**Neurospora crassa prp-28 – Pre-mRNA-splicing ATP-dependent RNA helicase prp-28**

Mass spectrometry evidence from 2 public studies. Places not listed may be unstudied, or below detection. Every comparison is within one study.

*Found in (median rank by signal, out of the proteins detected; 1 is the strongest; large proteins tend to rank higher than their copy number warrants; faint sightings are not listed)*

  mycelium [#2000 of 3600 (1 study)]
  conidia [#2100 of 3600 (1 study)]
  cultured cells [#2400 of 3600 (1 study)]